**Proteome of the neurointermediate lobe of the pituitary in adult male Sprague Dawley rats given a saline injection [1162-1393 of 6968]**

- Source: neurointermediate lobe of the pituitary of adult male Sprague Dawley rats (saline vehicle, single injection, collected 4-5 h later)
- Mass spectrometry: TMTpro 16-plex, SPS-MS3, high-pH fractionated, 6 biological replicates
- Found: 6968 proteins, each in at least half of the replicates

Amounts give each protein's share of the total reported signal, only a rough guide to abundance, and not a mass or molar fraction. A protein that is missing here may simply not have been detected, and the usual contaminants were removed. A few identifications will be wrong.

| Rank | Gene | Protein id | Name | Abundance (ppm) |
| --- | --- | --- | --- | --- |
| 1162 | Dbn1 | A0A0H2UHL9 | Drebrin | 220 |
| 1163 | Septin2 | Q91Y81 | Septin-2 | 220 |
| 1164 | Cfl2 | M0RC65 | Cofilin 2 | 220 |
| 1165 | LOC120098629 | A0A8I5ZTF4 | 60S ribosomal protein L29-like | 220 |
| 1166 | Slc25a24 | F7EXY7 | Solute carrier family 25 member 24 | 220 |
| 1167 | Ddx46 | A0A8I6A8E8 | Probable ATP-dependent RNA helicase DDX46 | 220 |
| 1168 | Adss | D4AEP0 | Adenylosuccinate synthetase isozyme 2 | 220 |
| 1169 | Nt5dc2 | Q6Q0N3 | 5'-nucleotidase domain-containing protein 2 | 220 |
| 1170 | Hmgb2 | P52925 | High mobility group protein B2 | 220 |
| 1171 | Srpra | F7F875 | SRP receptor subunit alpha | 220 |
| 1172 | Aimp1 | A0A8I6A263 | Aminoacyl tRNA synthetase complex-interacting multifunctional protein 1 | 220 |
| 1173 | Marcks | P30009 | Myristoylated alanine-rich C-kinase substrate | 220 |
| 1174 | Ppl | D4A5T8 | Periplakin | 220 |
| 1175 | Stat3 | A0A8I6GJJ3 | Signal transducer and activator of transcription 3 | 220 |
| 1176 | Adsl | A0A8I5ZTN5 | Adenylosuccinate lyase | 220 |
| 1177 | Oplah | P97608 | 5-oxoprolinase | 220 |
| 1178 | Hnrnpa1 | A0A8I6ALC1 | Heterogeneous nuclear ribonucleoprotein A1 | 220 |
| 1179 | Sil1 | A0A8I6AT30 | Nucleotide exchange factor SIL1 | 220 |
| 1180 | Pi4ka | A0A140TAJ5 | 1-phosphatidylinositol 4-kinase | 220 |
| 1181 | Hp1bp3 | Q6P747 | Heterochromatin protein 1-binding protein 3 | 220 |
| 1182 | Spon1 | Q3B7D6 | Spondin-1 | 220 |
| 1183 | Stx1a | P32851 | Syntaxin-1A | 220 |
| 1184 | Nrdc | A0A8I6GH79 | Nardilysin | 220 |
| 1185 | Slc4a2 | P23347 | Anion exchange protein 2 | 220 |
| 1186 | Eif2s3y | C9WPN6 | Eukaryotic translation initiation factor 2 subunit 3, Y-linked | 220 |
| 1187 | Ltbp1 | A0A8I6AA33 | Latent-transforming growth factor beta-binding protein 1 | 220 |
| 1188 | Mat2a | A0A8I6ALA1 | RCG56483, isoform CRA_b | 220 |
| 1189 | Eml4 | A0A0G2K2Z0 | EMAP-like 4 | 220 |
| 1190 | Ubfd1 | G3V8E4 | Similar to D7Wsu128e protein | 220 |
| 1191 | Lasp1 | Q99MZ8 | LIM and SH3 domain protein 1 | 220 |
| 1192 | Ppp1r9b | O35274 | Neurabin-2 | 220 |
| 1193 | Ywhab | P35213 | 14-3-3 protein beta/alpha | 220 |
| 1194 | Snx6 | F7FPM8 | Sorting nexin 6 | 220 |
| 1195 | Lrrc47 | F1LT49 | Leucine-rich repeat-containing 47 | 220 |
| 1196 | Fndc3a | A0A8I6AMX6 | Fibronectin type III domain-containing 3a | 220 |
| 1197 | Prex1 | A0A8I6GLR6 | Phosphatidylinositol-3,4,5-trisphosphate-dependent Rac exchange factor 1 | 220 |
| 1198 | Ppp1r7 | Q5HZV9 | Protein phosphatase 1 regulatory subunit 7 | 220 |
| 1199 | Scgn | F1LN07 | Secretagogin | 220 |
| 1200 | Trim2 | A0A8I5ZY23 | Tripartite motif-containing protein 2 | 220 |
| 1201 | Slc25a5 | Q09073 | ADP/ATP translocase 2 | 220 |
| 1202 | Acads | A0A8I6GC92 | Short-chain-specific acyl-CoA dehydrogenase, mitochondrial | 220 |
| 1203 | Nenf | Q6IUR5 | Neudesin | 220 |
| 1204 | Rpl32 | P62912 | Large ribosomal subunit protein eL32 | 220 |
| 1205 | Rasa1 | G3V9H0 | RAS p21 protein activator 1, isoform CRA_c | 220 |
| 1206 | Arvcf | B4F7F3 | Splicing regulator ARVCF | 220 |
| 1207 | Ylpm1 | A0A0G2JYQ3 | YLP motif-containing protein 1 | 220 |
| 1208 | Cbx3 | Q5RJK5 | Chromobox 3 | 220 |
| 1209 | Aldh18a1 | A0A8I6AAN3 | Aldehyde dehydrogenase 18 family, member A1 | 220 |
| 1210 | Stam2 | Q5XHY7 | Signal transducing adapter molecule 2 | 220 |
| 1211 | Spart | E9PT90 | Spartin | 220 |
| 1212 | Dnaja2 | Q5M9H7 | DnaJ (Hsp40) homolog, subfamily A, member 2 | 210 |
| 1213 | Itih3 | A0A8I6GKX5 | Inter-alpha-trypsin inhibitor heavy chain H3 | 210 |
| 1214 | Sh3gl2 | O35179 | Endophilin-A1 | 210 |
| 1215 | Tmed2 | Q63524 | Transmembrane emp24 domain-containing protein 2 | 210 |
| 1216 | Pbrm1 | A0A8I5ZMW9 | Polybromo 1 | 210 |
| 1217 | Nup155 | P37199 | Nuclear pore complex protein Nup155 | 210 |
| 1218 | Ubtf | P25977 | Nucleolar transcription factor 1 | 210 |
| 1219 | Iah1 | Q711G3 | Isoamyl acetate-hydrolyzing esterase 1 homolog | 210 |
| 1220 | Lztfl1 | Q562C6 | Leucine zipper transcription factor-like protein 1 | 210 |
| 1221 | Arhgef7 | A0A8I6AP31 | Rho guanine nucleotide exchange factor 7 | 210 |
| 1222 | Tbcd | F1M1D5 | Tubulin-specific chaperone D | 210 |
| 1223 | Myo1d | A0A8I6GJN3 | Unconventional myosin-Id | 210 |
| 1224 | Uqcrc1 | Q68FY0 | Cytochrome b-c1 complex subunit 1, mitochondrial | 210 |
| 1225 | Cacna2d2 | F1M9X7 | Voltage-dependent calcium channel subunit alpha-2/delta-2 | 210 |
| 1226 | Nop56 | Q4KLK7 | NOP56 ribonucleoprotein | 210 |
| 1227 | Pspc1 | Q4KLH4 | Paraspeckle component 1 | 210 |
| 1228 | Ech1 | Q62651 | Delta(3,5)-Delta(2,4)-dienoyl-CoA isomerase, mitochondrial | 210 |
| 1229 | Tkfc | Q4KLZ6 | Triokinase/FMN cyclase | 210 |
| 1230 | Naga | Q66H12 | Alpha-N-acetylgalactosaminidase | 210 |
| 1231 | Col6a2 | F1LNH3 | Collagen type VI alpha 2 chain | 210 |
| 1232 | Parp9 | A0A8I5ZMQ5 | Poly (ADP-ribose) polymerase family, member 9 | 210 |
| 1233 | Rph3a | F1LPB9 | Rabphilin-3A | 210 |
| 1234 | Fat3 | A0A8I6AQQ4 | Protocadherin Fat 3 | 210 |
| 1235 | Wdr47 | G3V9M3 | WD repeat domain 47 | 210 |
| 1236 | Anp32a | P49911 | Acidic leucine-rich nuclear phosphoprotein 32 family member A | 210 |
| 1237 | Auh | A0A8I5Y7Q4 | Methylglutaconyl-CoA hydratase, mitochondrial | 210 |
| 1238 | Ube4b | F1M8V2 | Ubiquitination factor E4B | 210 |
| 1239 | Acadl | P15650 | Long-chain specific acyl-CoA dehydrogenase, mitochondrial | 210 |
| 1240 | Cand2 | D4AAI5 | Cullin-associated NEDD8-dissociated protein 2 | 210 |
| 1241 | LOC100362366 | D3ZFA8 | 40S ribosomal protein S17 | 210 |
| 1242 | Itgav | F1LZX9 | Integrin subunit alpha V | 210 |
| 1243 | Rps11 | P62282 | Small ribosomal subunit protein uS17 | 210 |
| 1244 | Snap25 | P60881 | Synaptosomal-associated protein 25 | 210 |
| 1245 | Cpq | Q6IRK9 | Carboxypeptidase Q | 210 |
| 1246 | Tnks1bp1 | D3ZF26 | Tankyrase 1-binding protein 1 | 210 |
| 1247 | Rufy3 | A0A8I6ARF6 | Protein RUFY3 | 210 |
| 1248 | Ces1c | D3ZGK7 | Carboxylic ester hydrolase | 210 |
| 1249 | Sbf1 | A0A8I6AD51 | SET-binding factor 1 | 210 |
| 1250 | Abcd3 | A0A8I5ZN14 | ATP-binding cassette sub-family D member 3 | 210 |
| 1251 | Rtraf | F7EMB2 | RNA transcription, translation and transport factor protein | 210 |
| 1252 | Bzw1 | A0A8I6A479 | eIF5-mimic protein 2 | 210 |
| 1253 | Rps6ka5 | A0A8I6A7D1 | Ribosomal protein S6 kinase A5 | 210 |
| 1254 | Golga5 | G3V6Z7 | Golgin subfamily A member 5 | 210 |
| 1255 | Rpl14 | Q63507 | Large ribosomal subunit protein eL14 | 210 |
| 1256 | Prdx3 | A0A8I6A0U2 | Thioredoxin-dependent peroxide reductase, mitochondrial | 210 |
| 1257 | Ppm1a | P20650 | Protein phosphatase 1A | 210 |
| 1258 | Exoc5 | P97878 | Exocyst complex component 5 | 210 |
| 1259 | Rpl12 | A0A8I6AFD1 | 60S ribosomal protein L12 | 210 |
| 1260 | Mov10 | D3ZUC2 | RNA helicase | 210 |
| 1261 | Anxa7 | A0A8I5ZM12 | Annexin A7 | 210 |
| 1262 | Bag6 | A0A0G2K7C1 | Large proline-rich protein BAG6 | 210 |
| 1263 | Trappc8 | A0A8I6G9Y3 | Trafficking protein particle complex subunit 8 | 210 |
| 1264 | Myl9 | B0BMS8 | Myl9 protein | 210 |
| 1265 | Sdhb | P21913 | Succinate dehydrogenase [ubiquinone] iron-sulfur subunit, mitochondrial | 210 |
| 1266 | Ilf2 | A0A8I6GKM0 | Interleukin enhancer-binding factor 2 | 210 |
| 1267 | Gstk1 | P24473 | Glutathione S-transferase kappa 1 | 210 |
| 1268 | Eml2 | A0A8I6B6G9 | Echinoderm microtubule-associated protein-like 2 | 210 |
| 1269 | Eif1 | A0A8I5ZQ28 | Eukaryotic translation initiation factor 1 | 210 |
| 1270 | Dync2h1 | A0A8I6ANN6 | Cytoplasmic dynein 2 heavy chain 1 | 210 |
| 1271 | Atl1 | A0A8I6GAH6 | Atlastin-1 | 210 |
| 1272 | Apeh | P13676 | Acylamino-acid-releasing enzyme | 210 |
| 1273 | Pdcd5 | D4ADF5 | Programmed cell death 5 | 210 |
| 1274 | Gstz1 | P57113 | Maleylacetoacetate isomerase | 210 |
| 1275 | Cep170 | D3ZET9 | Centrosomal protein 170 | 210 |
| 1276 | Inhca | A0A8I6AEF9 | Similar to RIKEN cDNA 1300017J02 | 210 |
| 1277 | Mycbp2 | A0A8I6A2N3 | MYC-binding protein 2 | 210 |
| 1278 | Ppp6r3 | D3ZBT9 | Protein phosphatase 6, regulatory subunit 3 | 210 |
| 1279 | Eefsec | B5DEJ5 | Eefsec protein | 210 |
| 1280 | Apoe | A0A8I6ACI7 | Apolipoprotein E | 210 |
| 1281 | Fam49b | A0A0G2JXI6 | CYFIP-related Rac1 interactor B | 210 |
| 1282 | Atp5mg | Q6PDU7 | ATP synthase F(0) complex subunit g, mitochondrial | 210 |
| 1283 | Pgls | G3V8D5 | 6-phosphogluconolactonase | 210 |
| 1284 | Eno3 | P15429 | Beta-enolase | 210 |
| 1285 | LOC103692171 | A0A0G2K8S6 | Mannosyl-oligosaccharide glucosidase | 210 |
| 1286 | Eif3h | Q6P9U8 | Eukaryotic translation initiation factor 3 subunit H | 210 |
| 1287 | Tollip | A2RUW1 | Toll-interacting protein | 210 |
| 1288 | LOC100364427 | A0A8I6AKK1 | Ribosomal protein S12-like | 210 |
| 1289 | Dchs1 | D4ACX8 | Protocadherin-16 | 210 |
| 1290 | Pea15 | Q5U318 | Astrocytic phosphoprotein PEA-15 | 210 |
| 1291 | Efhd2 | Q4FZY0 | EF-hand domain-containing protein D2 | 210 |
| 1292 | Serpina4 | A0A8I5ZZZ2 | Serpin family A member 4 | 210 |
| 1293 | Prpf4b | A0A0G2K249 | Serine/threonine-protein kinase PRP4 homolog | 210 |
| 1294 | Ivd | P12007 | Isovaleryl-CoA dehydrogenase, mitochondrial | 200 |
| 1295 | Fahd2a | A0A8I5ZMZ1 | Fumarylacetoacetate hydrolase domain-containing 2A | 200 |
| 1296 | Ndufa2 | A0A8I5ZKJ3 | NADH:ubiquinone oxidoreductase subunit A2 | 200 |
| 1297 | Ppfia1 | A0A1B0GWS0 | PTPRF-interacting protein alpha 1 | 200 |
| 1298 | Actr2 | A0A8I6GBC3 | Actin-related protein 2 | 200 |
| 1299 | Cdc42bpa | A0A8I6AWL9 | Serine/threonine-protein kinase MRCK alpha | 200 |
| 1300 | Gorasp2 | A0A8I6AT53 | Golgi reassembly-stacking protein 2 | 200 |
| 1301 | Eif4a2 | Q5RKI1 | Eukaryotic initiation factor 4A-II | 200 |
| 1302 | Ap1m1 | Q32Q06 | AP-1 complex subunit mu-1 | 200 |
| 1303 | Serpinb9 | Q6AYF8 |  | 200 |
| 1304 | Lman2 | A0A8I5ZK50 | Lectin, mannose-binding 2 | 200 |
| 1305 | Cds2 | Q91XU8 | Phosphatidate cytidylyltransferase 2 | 200 |
| 1306 | Msi2 | A0A8I6AQW7 | Musashi RNA-binding protein 2 | 200 |
| 1307 | Inpp1 | F7FA04 | Inositol polyphosphate-1-phosphatase | 200 |
| 1308 | Puf60 | A0A8I5ZME8 | Poly(U)-binding-splicing factor PUF60 | 200 |
| 1309 | Cpt1a | P32198 | Carnitine O-palmitoyltransferase 1, liver isoform | 200 |
| 1310 | Prl | P01237 | Prolactin | 200 |
| 1311 | Rps24 | A0A8I5ZX70 | 40S ribosomal protein S24 | 200 |
| 1312 | Nmt1 | Q8K1Q0 | Glycylpeptide N-tetradecanoyltransferase 1 | 200 |
| 1313 | Nup205 | A0A8I5ZJ67 | Nucleoporin 205 | 200 |
| 1314 | Pls1 | A0A0G2QC04 | Plastin 1 | 200 |
| 1315 | Tgfbi | D4A8G5 | Transforming growth factor-beta-induced protein ig-h3 | 200 |
| 1316 | Ubr1 | A0A8I5ZZN6 | Ubiquitin protein ligase E3 component n-recognin 1 | 200 |
| 1317 | Txndc5 | A0A8I6APN3 | Thioredoxin domain-containing 5 | 200 |
| 1318 | Rheb | A0A8I6A6R1 | GTP-binding protein Rheb | 200 |
| 1319 | Exoc2 | A0A0G2K166 | Exocyst complex component 2 | 200 |
| 1320 | Erc2 | D3ZMM4 | ERC protein 2 | 200 |
| 1321 | Rps16 | P62250 | Small ribosomal subunit protein uS9 | 200 |
| 1322 | Mrc2 | F1LMA7 | C-type mannose receptor 2 | 200 |
| 1323 | Eif2s1 | P68101 | Eukaryotic translation initiation factor 2 subunit 1 | 200 |
| 1324 | Nherf1 | Q9JJ19 | Na(+)/H(+) exchange regulatory cofactor NHE-RF1 | 200 |
| 1325 | Bag5 | Q5QJC9 | BAG family molecular chaperone regulator 5 | 200 |
| 1326 | Ndufa13 | D3ZE15 | NADH dehydrogenase [ubiquinone] 1 alpha subcomplex subunit 13 | 200 |
| 1327 | Igh-1a | P20761 | Ig gamma-2B chain C region | 200 |
| 1328 | Itga2 | A0A0G2K470 | Integrin subunit alpha 2 | 200 |
| 1329 | Rpl27 | P61354 | Large ribosomal subunit protein eL27 | 200 |
| 1330 | Coro1a | Q91ZN1 | Coronin-1A | 200 |
| 1331 | Ywhah | P68511 | 14-3-3 protein eta | 200 |
| 1332 | Q5U2Q3 | Q5U2Q3 | Ester hydrolase C11orf54 homolog | 200 |
| 1333 | Eif3m | A0A8I5ZR56 | Eukaryotic translation initiation factor 3, subunit M | 200 |
| 1334 | Comt | P22734 | Catechol O-methyltransferase | 200 |
| 1335 | Sorbs1 | A0A8I6AFH7 | Sorbin and SH3 domain-containing protein 1 | 200 |
| 1336 | Ssrp1 | Q04931 | FACT complex subunit SSRP1 | 200 |
| 1337 | Ak3 | Q6P2A5 | GTP:AMP phosphotransferase AK3, mitochondrial | 200 |
| 1338 | Dhx29 | D3ZHW0 | ATP-dependent RNA helicase DHX29 | 200 |
| 1339 | LOC134480579 | D3ZPN7 | 60S ribosomal protein L21 | 200 |
| 1340 | Pbxip1 | A0A8I6GLZ5 | Pre-B-cell leukemia transcription factor-interacting protein 1 | 200 |
| 1341 | Tcerg1 | D3ZTL0 | Transcription elongation regulator 1 | 200 |
| 1342 | Igf2r | G3V824 | Insulin-like growth factor 2 receptor | 200 |
| 1343 | Mapk8ip3 | A0A8I5ZV07 | C-Jun-amino-terminal kinase-interacting protein 3 | 200 |
| 1344 | Scpep1 | Q920A6 | Retinoid-inducible serine carboxypeptidase | 200 |
| 1345 | Rabl6 | D3ZKQ4 | RAB, member RAS oncogene family-like 6 | 200 |
| 1346 | Add2 | Q05764 | Beta-adducin | 200 |
| 1347 | Hectd4 | A0A8I5ZZM0 | HECT domain E3 ubiquitin protein ligase 4 | 200 |
| 1348 | Psmb4 | G3V8U9 | Proteasome subunit beta | 200 |
| 1349 | Me3 | A0A8I6AK15 | Malic enzyme 3 | 200 |
| 1350 | Atp13a1 | G3V7I3 | Endoplasmic reticulum transmembrane helix translocase | 200 |
| 1351 | Cntnap2 | A0A8I6GH02 | Contactin-associated protein 2 | 200 |
| 1352 | Cisd1 | B0K020 | CDGSH iron-sulfur domain-containing protein 1 | 200 |
| 1353 | Gucy1b1 | P20595 | Guanylate cyclase soluble subunit beta-1 | 200 |
| 1354 | Zwint | Q8VIL3 | Outer kinetochore KNL1 complex subunit ZWINT | 200 |
| 1355 | Nrcam | A0A0G2JW27 | Neuronal cell adhesion molecule | 200 |
| 1356 | Plod1 | D3ZQ74 | Procollagen-lysine 5-dioxygenase | 200 |
| 1357 | Snrnp70 | B2RZ74 | U1 small nuclear ribonucleoprotein 70 kDa | 200 |
| 1358 | Hectd1 | D3ZLS5 | HECT-type E3 ubiquitin transferase | 200 |
| 1359 | Nup98 | A0A8I6ALK1 | Nuclear pore complex protein Nup98-Nup96 | 200 |
| 1360 | Exoc6b | A0A0G2JYR1 | Exocyst complex component | 200 |
| 1361 | Larp1 | A0A8I6GJC3 | La ribonucleoprotein 1, translational regulator | 200 |
| 1362 | Atp2b2 | P11506 | Plasma membrane calcium-transporting ATPase 2 | 200 |
| 1363 | Vapb | Q9Z269 | Vesicle-associated membrane protein-associated protein B | 200 |
| 1364 | Sema3e | D3Z8E2 | Sema domain, immunoglobulin domain (Ig), short basic domain, secreted, (Semaphorin) 3E (Predicted) | 200 |
| 1365 | Pcbp2 | Q6AYU2 | Pcbp2 protein | 200 |
| 1366 | Mri1 | Q5HZE4 | Methylthioribose-1-phosphate isomerase | 200 |
| 1367 | Tecr | A0A8I6ALN4 | Very-long-chain enoyl-CoA reductase | 200 |
| 1368 | Phgdh | O08651 | D-3-phosphoglycerate dehydrogenase | 200 |
| 1369 | Sdk2 | A0A0G2K999 | Sidekick cell adhesion molecule 2 | 200 |
| 1370 | Apex1 | P43138 | DNA repair nuclease/redox regulator APEX1 | 200 |
| 1371 | Mpi | Q68FX1 | Mannose-6-phosphate isomerase | 200 |
| 1372 | Akr7a2 | A0A0G2K3V2 | Aflatoxin B1 aldehyde reductase member 2 | 200 |
| 1373 | Dnaja1 | P63036 | DnaJ homolog subfamily A member 1 | 200 |
| 1374 | Rpl30 | P62890 | Large ribosomal subunit protein eL30 | 200 |
| 1375 | Rps6 | P62755 | Small ribosomal subunit protein eS6 | 200 |
| 1376 | Exoc8 | O54924 | Exocyst complex component 8 | 200 |
| 1377 | Cox5a | A0A8I6GM29 | Cytochrome c oxidase subunit 5A, mitochondrial | 200 |
| 1378 | Ptpn6 | P81718 | Tyrosine-protein phosphatase non-receptor type 6 | 200 |
| 1379 | Pcsk5 | A0A8I6AKB3 | Proprotein convertase subtilisin/kexin type 5 | 200 |
| 1380 | Pdap1 | A0A8I6A1E1 | 28 kDa heat- and acid-stable phosphoprotein | 200 |
| 1381 | Parp14 | F1LZ05 | Poly [ADP-ribose] polymerase | 200 |
| 1382 | Ptprd | A0A8I6A1V1 | Protein tyrosine phosphatase, receptor type, D | 200 |
| 1383 | Slc1a3 | A0A0G2KAS7 | Amino acid transporter | 200 |
| 1384 | Nbas | F1M0U5 | NBAS subunit of NRZ tethering complex | 190 |
| 1385 | Wbp2 | G3V721 | WW domain-binding protein 2 | 190 |
| 1386 | Sptbn2 | A0A8I6A0L7 | Spectrin beta chain, non-erythrocytic 2 | 190 |
| 1387 | Tbl2 | M0RCS2 | RCG21429, isoform CRA_b | 190 |
| 1388 | Sntb2 | D3ZMX6 | Syntrophin, beta 2 | 190 |
| 1389 | Ero1a | Q8R4A1 | ERO1-like protein alpha | 190 |
| 1390 | Cyb5r1 | Q5EB81 | NADH-cytochrome b5 reductase 1 | 190 |
| 1391 | Pdcd4 | Q9JID1 | Programmed cell death protein 4 | 190 |
| 1392 | Ccdc22 | P86182 | Coiled-coil domain-containing protein 22 | 190 |
| 1393 | Mpst | P97532 | 3-mercaptopyruvate sulfurtransferase | 190 |